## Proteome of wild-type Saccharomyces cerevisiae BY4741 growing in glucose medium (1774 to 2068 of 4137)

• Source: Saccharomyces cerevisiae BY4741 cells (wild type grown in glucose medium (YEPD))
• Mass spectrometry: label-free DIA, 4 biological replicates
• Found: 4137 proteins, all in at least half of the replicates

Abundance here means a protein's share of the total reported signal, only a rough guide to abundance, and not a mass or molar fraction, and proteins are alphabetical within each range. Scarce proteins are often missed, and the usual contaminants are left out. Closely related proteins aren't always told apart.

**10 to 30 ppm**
• ADD37 (Alpha1-proteinase inhibitor-degradation deficient protein 37)
• ADF1 (Antisense of depressing factor protein 1)
• ADH4 (Alcohol dehydrogenase 4)
• AFG2 (ATPase family gene 2 protein)
• AIM36 (Altered inheritance of mitochondria protein 36, mitochondrial)
• AIR1 (Protein AIR1)
• AIR2 (Protein AIR2)
• ALD2/ALD3 (Aldehyde dehydrogenase [NAD(P)+] 1)
• ALF1 (Tubulin-specific chaperone B)
• ALG13 (UDP-N-acetylglucosamine transferase subunit ALG13)
• ALT1 (Alanine aminotransferase, mitochondrial)
• AMD1 (AMP deaminase)
• APA2 (Diadenosine 5',5'''-P1,P4-tetraphosphate phosphorylase 2)
• APL2 (AP-1 complex subunit beta-1)
• APL4 (AP-1 complex subunit gamma-1)
• APL6 (AP-3 complex subunit beta)
• ARE2 (Sterol O-acyltransferase 2)
• ARF3 (ADP-ribosylation factor 3)
• ARP5 (Actin-related protein 5)
• ASM4 (Nucleoporin ASM4)
• AST1 (Protein AST1)
• ATG33 (Autophagy-related protein 33)
• ATX1 (Copper chaperone ATX1)
• BAR1 (Barrierpepsin)
• BCH1 (Protein BCH1)
• BCP1 (Protein BCP1)
• BEM1 (Bud emergence protein 1)
• BEM2 (GTPase-activating protein BEM2/IPL2)
• BNA7 (Kynurenine formamidase)
• BOL1 (BolA-like protein 1)
• BUD27 (Bud site selection protein 27)
• CAB2 (Phosphopantothenate--cysteine ligase CAB2)
• CBP6 (Cytochrome B pre-mRNA-processing protein 6)
• CCA1 (CCA tRNA nucleotidyltransferase, mitochondrial)
• CCC1 (Protein CCC1)
• CDC1 (Cell division control protein 1)
• CDC39 (General negative regulator of transcription subunit 1)
• CDC55 (Protein phosphatase PP2A regulatory subunit B)
• CDC8 (Thymidylate kinase)
• CKA2 (Casein kinase II subunit alpha')
• CMC2 (COX assembly mitochondrial protein 2)
• CMK1 (Calcium/calmodulin-dependent protein kinase I)
• CMR1 (DNA damage-binding protein CMR1)
• CNA1 (Serine/threonine-protein phosphatase 2B catalytic subunit A1)
• COA1 (Cytochrome c oxidase assembly factor 1)
• COQ1 (Hexaprenyl pyrophosphate synthase, mitochondrial)
• COX16 (Cytochrome c oxidase assembly protein COX16, mitochondrial)
• COX8 (Cytochrome c oxidase subunit 8, mitochondrial)
• COX9 (Cytochrome c oxidase subunit 9, mitochondrial)
• COY1 (Protein CASP)
• CSA1 (CDC5 pindle pole body anchor protein 1)
• CSE1 (Importin alpha re-exporter)
• CUE3 (RQC trigger complex subunit CUE3)
• CUS1 (Cold sensitive U2 snRNA suppressor 1)
• CWC21 (Pre-mRNA-splicing factor CWC21)
• CWH41 (Mannosyl-oligosaccharide glucosidase)
• CYC3 (Holocytochrome-c synthase)
• DAP2 (Dipeptidyl aminopeptidase B)
• DAS2 (Putative uridine kinase DAS2)
• DBP6 (ATP-dependent RNA helicase DBP6)
• DIC1 (Mitochondrial dicarboxylate transporter)
• DNF1 (Phospholipid-transporting ATPase DNF1)
• DOP1 (Protein DOP1)
• DOS2 (Protein DOS2)
• DPB3 (DNA polymerase epsilon subunit C)
• DPH2 (2-(3-amino-3-carboxypropyl)histidine synthase subunit 2)
• DYN2 (Dynein light chain 1, cytoplasmic)
• EAF5 (Chromatin modification-related protein EAF5)
• ELP3 (Elongator complex protein 3)
• ELP4 (Elongator complex protein 4)
• EMC1 (ER membrane protein complex subunit 1)
• EMI2 (Putative glucokinase-2)
• ENT5 (Epsin-5)
• ERG12 (Mevalonate kinase)
• ERG4 (Delta(24(24(1)))-sterol reductase ERG4)
• ERP2 (Protein ERP2)
• ERV29 (ER-derived vesicles protein ERV29)
• FCF1 (rRNA-processing protein FCF1)
• FIP1 (Pre-mRNA polyadenylation factor FIP1)
• FKH1 (Fork head protein homolog 1)
• FMP46 (Putative redox protein FMP46, mitochondrial)
• FRE1 (Ferric/cupric reductase transmembrane component 1)
• FSH2 (Family of serine hydrolases 2)
• FSH3 (Family of serine hydrolases 3)
• FUN30 (ATP-dependent helicase FUN30)
• GET2 (Golgi to ER traffic protein 2)
• GGA1 (ADP-ribosylation factor-binding protein GGA1)
• GIN4 (Serine/threonine-protein kinase GIN4)
• GPN2 (GPN-loop GTPase 2)
• GSH1 (Glutamate--cysteine ligase)
• GSH2 (Glutathione synthetase GSH2)
• HAL5 (Serine/threonine-protein kinase HAL5)
• HFI1 (SAGA complex subunit HFI1)
• HIF1 (HAT1-interacting factor 1)
• HPC2 (Histone promoter control protein 2)
• HSF1 (Heat shock transcription factor)
• HUA1 (Proline-rich protein HUA1)
• HXT1 (Low-affinity glucose transporter HXT1)
• IAH1 (Isoamyl acetate-hydrolyzing esterase)
• INP53 (Polyphosphatidylinositol phosphatase INP53)
• IPI1 (Pre-rRNA-processing protein IPI1)
• ISU1 (Iron sulfur cluster assembly protein 1, mitochondrial)
• ISU2 (Iron sulfur cluster assembly protein 2, mitochondrial)
• IVY1 (Protein IVY1)
• JEN1 (Carboxylic acid transporter protein homolog)
• KAP104 (Importin subunit beta-2)
• KAR3 (Kinesin-like protein KAR3)
• KIN2 (Serine/threonine-protein kinase KIN2)
• KSP1 (Serine/threonine-protein kinase KSP1)
• LAS17 (Proline-rich protein LAS17)
• LCB2 (Serine palmitoyltransferase 2)
• LCB4 (Sphingoid long chain base kinase 4)
• LDO45 (Lipid droplet organization protein LDO45)
• LEA1 (U2 small nuclear ribonucleoprotein A')
• LIP5 (Lipoyl synthase, mitochondrial)
• MAM3 (Protein MAM3)
• MCM6 (DNA replication licensing factor MCM6)
• MCX1 (ATP-dependent clpX-like chaperone, mitochondrial)
• MDH2 (Malate dehydrogenase, cytoplasmic)
• MDJ1 (DnaJ homolog 1, mitochondrial)
• MDL2 (ATP-dependent permease MDL2, mitochondrial)
• MED4 (Mediator of RNA polymerase II transcription subunit 4)
• MET10 (Sulfite reductase [NADPH] flavoprotein component)
• MIG1 (Regulatory protein MIG1)
• MIG2 (Regulatory protein MIG2)
• MLF3 (Protein MLF3)
• MRP1 (Small ribosomal subunit protein mS43)
• MRP13 (Small ribosomal subunit protein mS27)
• MRP4 (Small ribosomal subunit protein uS2m)
• MRP51 (Small ribosomal subunit protein bS1m)
• MRPL10 (Large ribosomal subunit protein uL15m)
• MRPL13 (Large ribosomal subunit protein mL50)
• MRPL20 (Large ribosomal subunit protein mL58)
• MRPL25 (Large ribosomal subunit protein mL59)
• MRPL32 (Large ribosomal subunit protein bL32m)
• MRPL38 (Large ribosomal subunit protein uL14m)
• MRPL39 (Large ribosomal subunit protein bL33m)
• MRPL44 (Large ribosomal subunit protein mL53)
• MRPL51 (Large ribosomal subunit protein mL43)
• MRPL6 (Large ribosomal subunit protein uL6m)
• MRPL8 (Large ribosomal subunit protein bL17m)
• MRPS16 (Small ribosomal subunit protein bS16m)
• MRPS28 (Small ribosomal subunit protein uS15m)
• MSB1 (Morphogenesis-related protein MSB1)
• MSC3 (Meiotic sister-chromatid recombination protein 3)
• MSC7 (Putative aldehyde dehydrogenase-like protein YHR039C)
• MSI1 (Histone-binding protein MSI1)
• MSN2 (Zinc finger protein MSN2)
• MTR3 (Exosome complex component MTR3)
• MUM2 (Protein MUM2)
• NAN1 (NET1-associated nuclear protein 1)
• NAS2 (Probable 26S proteasome regulatory subunit p27)
• NAS6 (Probable 26S proteasome regulatory subunit p28)
• NCS2 (Cytoplasmic tRNA 2-thiolation protein 2)
• NDC1 (Nucleoporin NDC1)
• NGG1 (SAGA complex subunit NGG1)
• NOP19 (Nucleolar protein 19)
• NOP9 (Nucleolar protein 9)
• NPL4 (Nuclear protein localization protein 4)
• NQM1 (Transaldolase NQM1)
• NRP1 (Putative RNA-binding protein involved in heterochromatin assembly)
• NUT2 (Mediator of RNA polymerase II transcription subunit 10)
• ODC2 (Mitochondrial 2-oxodicarboxylate carrier 2)
• OSH2 (Oxysterol-binding protein homolog 2)
• OTU2 (OTU domain-containing protein 2)
• PAM1 (Protein PAM1)
• PBR1 (Uncharacterized oxidoreductase YNL181W)
• PBS2 (MAP kinase kinase PBS2)
• PCF11 (Protein PCF11)
• PGD1 (Mediator of RNA polymerase II transcription subunit 3)
• PHO23 (Transcriptional regulatory protein PHO23)
• PHO81 (Phosphate system positive regulatory protein PHO81)
• PLB1 (Lysophospholipase 1)
• PMT3 (Dolichyl-phosphate-mannose--protein mannosyltransferase 3)
• POL30 (Proliferating cell nuclear antigen)
• POM33 (Pore membrane protein of 33 kDa)
• PPA2 (Inorganic pyrophosphatase, mitochondrial)
• PPX1 (Polyphosphatase)
• PPZ2 (Serine/threonine-protein phosphatase PP-Z2)
• PRI1 (DNA primase small subunit)
• PRP5 (Pre-mRNA-processing ATP-dependent RNA helicase PRP5)
• PSY4 (Serine/threonine-protein phosphatase 4 regulatory subunit 2)
• PTC5 ([Pyruvate dehydrogenase [acetyl-transferring]]-phosphatase 1, mitochondrial)
• PTK2 (Serine/threonine-protein kinase PTK2/STK2)
• PTR2 (Peptide transporter PTR2)
• PUP3 (Proteasome subunit beta type-3)
• QNS1 (Glutamine-dependent NAD(+) synthetase)
• RAT1 (5'-3' exoribonuclease 2)
• RBA50 (RNA polymerase II-associated protein RBA50)
• RCL1 (rRNA processing protein RCL1)
• REF2 (RNA end formation protein 2)
• REX2 (Oligoribonuclease, mitochondrial)
• RFC1 (Replication factor C subunit 1)
• RFC5 (Replication factor C subunit 5)
• RIA1 (Ribosome assembly protein 1)
• RIB1 (GTP cyclohydrolase-2)
• RIO1 (Serine/threonine-protein kinase RIO1)
• RMT2 (Protein arginine N-methyltransferase 2)
• RNH203 (Ribonuclease H2 subunit C)
• RPC25 (DNA-directed RNA polymerase III subunit RPC8)
• RRP1 (Ribosomal RNA-processing protein 1)
• RRP40 (Exosome complex component RRP40)
• RRP6 (Exosome complex exonuclease RRP6)
• RSC3 (Chromatin structure-remodeling complex protein RSC3)
• RSC9 (Chromatin structure-remodeling complex subunit RSC9)
• RSM23 (Small ribosomal subunit protein mS29)
• RSM24 (Small ribosomal subunit protein mS35)
• RSM28 (Small ribosomal subunit protein mS46)
• RTG3 (Retrograde regulation protein 3)
• RTN2 (Reticulon-like protein 2)
• RUD3 (GRIP domain-containing protein RUD3)
• SAC7 (GTPase-activating protein SAC7)
• SCS7 (Ceramide very long chain fatty acid hydroxylase SCS7)
• SEC1 (Protein transport protein SEC1)
• SEC22 (Protein transport protein SEC22)
• SEC62 (Translocation protein SEC62)
• SGD1 (Suppressor of glycerol defect protein 1)
• SKN7 (Transcription factor SKN7)
• SKT5 (Chitin synthase regulator SKT5)
• SLK19 (Kinetochore protein SLK19)
• SMD3 (Small nuclear ribonucleoprotein Sm D3)
• SNF12 (Transcription regulatory protein SNF12)
• SNF6 (Transcription regulatory protein SNF6)
• SNX4 (Sorting nexin-4)
• SPA2 (Protein SPA2)
• SRB2 (Mediator of RNA polymerase II transcription subunit 20)
• SRB7 (Mediator of RNA polymerase II transcription subunit 21)
• SSF2 (Ribosome biogenesis protein SSF2)
• SSH1 (Sec sixty-one protein homolog)
• SSO1 (Protein SSO1)
• SSQ1 (Iron-sulfur cluster biogenesis chaperone, mitochondrial)
• STT3 (Dolichyl-diphosphooligosaccharide--protein glycosyltransferase subunit STT3)
• STU1 (Protein STU1)
• STV1 (V-type proton ATPase subunit a, Golgi isoform)
• SUC2 (Invertase 2)
• SWI3 (SWI/SNF complex subunit SWI3)
• SWI6 (Regulatory protein SWI6)
• SYH1 (SMY2 homolog 2)
• TAF11 (Transcription initiation factor TFIID subunit 11)
• TAF4 (Transcription initiation factor TFIID subunit 4)
• TAF8 (Transcription initiation factor TFIID subunit 8)
• TAP42 (Type 2A phosphatase-associated protein 42)
• TBF1 (Protein TBF1)
• TCD1 (tRNA threonylcarbamoyladenosine dehydratase 1)
• TCO89 (Target of rapamycin complex 1 subunit TCO89)
• TDA10 (Probable ATP-dependent kinase TDA10)
• TFA1 (Transcription initiation factor IIE subunit alpha)
• TFB1 (General transcription and DNA repair factor IIH subunit TFB1)
• TIM54 (Mitochondrial import inner membrane translocase subunit TIM54)
• TMA23 (Protein TMA23)
• TOA1 (Transcription initiation factor IIA large subunit)
• TPK3 (cAMP-dependent protein kinase type 3)
• TPS2 (Trehalose-phosphatase)
• TYW1 (S-adenosyl-L-methionine-dependent tRNA 4-demethylwyosine synthase)
• TYW3 (tRNA wybutosine-synthesizing protein 3)
• UBA4 (Adenylyltransferase and sulfurtransferase UBA4)
• UFD2 (E4 ubiquitin-protein ligase UFD2)
• URB1 (Nucleolar pre-ribosomal-associated protein 1)
• URB2 (Nucleolar pre-ribosomal-associated protein 2)
• URH1 (Uridine nucleosidase)
• UTP21 (U3 small nucleolar RNA-associated protein 21)
• UTP5 (U3 small nucleolar RNA-associated protein 5)
• UTP9 (U3 small nucleolar RNA-associated protein 9)
• UTR1 (NAD(+) kinase)
• VAM6 (Vacuolar morphogenesis protein 6)
• VPS17 (Vacuolar protein sorting-associated protein 17)
• VPS21 (Vacuolar protein sorting-associated protein 21)
• WHI3 (Protein WHI3)
• YAP1 (AP-1-like transcription factor YAP1)
• YBR255C-A (Uncharacterized protein YBR255C-A)
• YCG1 (Condensin complex subunit 3)
• YCR090C (UPF0587 protein YCR090C)
• YDL012C (Lipid-anchored protein YDL012C)
• YDR391C (Uncharacterized protein YDR391C)
• YEA6 (Mitochondrial nicotinamide adenine dinucleotide transporter 2)
• YER034W (Uncharacterized protein YER034W)
• YGL082W (Uncharacterized protein YGL082W)
• YGR017W (Uncharacterized protein YGR017W)
• YGR117C (Uncharacterized protein YGR117C)
• YHI9 (Uncharacterized isomerase YHI9)
• YIF1 (Protein transport protein YIF1)
• YLH47 (LETM1 domain-containing protein YLH47, mitochondrial)
• YLR225C (Uncharacterized SVF1-like protein YLR225C)
• YMC1 (Mitochondrial glycine transporter YMC1)
• YML079W (Uncharacterized protein YML079W)
• YMR074C (Uncharacterized protein YMR074C)
• YMR124W (Uncharacterized protein YMR124W)
• YMR295C (Uncharacterized protein YMR295C)
• YMR310C (Putative methyltransferase YMR310C)
• YOR020W-A (Uncharacterized protein YOR020W-A)
• YOR1 (Oligomycin resistance ATP-dependent permease YOR1)
• YPK1 (Serine/threonine-protein kinase YPK1)
• YPR172W (Pyridoxamine 5'-phosphate oxidase homolog)
• YSC84 (Protein YSC84)
• YTA12 (Mitochondrial inner membrane m-AAA protease component YTA12)